**NADK2 NAD kinase 2, chloroplastic, Arabidopsis thaliana**

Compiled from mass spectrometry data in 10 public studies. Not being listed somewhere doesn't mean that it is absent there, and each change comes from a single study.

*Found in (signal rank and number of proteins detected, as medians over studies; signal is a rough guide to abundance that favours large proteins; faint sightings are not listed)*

- whole plant	rank 3200 of 10000 (1 study)
- seedling	rank 2600 of 6000 (6 studies, 1800 to 3700)
- shoot	rank 2400 of 3700 (1 study)

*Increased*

- 24 h white light vs 0 h (etiolated) — whole seedlings of Arabidopsis thaliana Col-0 grown 3 days in the dark — 2.4× (n=3)
- 48 h white light vs 0 h (etiolated) — whole seedlings of Arabidopsis thaliana Col-0 grown 3 days in the dark — 4.6× (n=3)
- 72 h white light vs 0 h (etiolated) — whole seedlings of Arabidopsis thaliana Col-0 grown 3 days in the dark — 4.1× (n=3)
- 96 h white light vs 0 h (etiolated) — whole seedlings of Arabidopsis thaliana Col-0 grown 3 days in the dark — 4.5× (n=3)

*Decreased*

- nitrogen starvation vs control with nitrogen — Arabidopsis thaliana Col-0 plants — 6.7× (n=4)
- nitrogen starvation vs control with nitrogen, in atg5 knockout — Arabidopsis thaliana plants — 9× (n=4)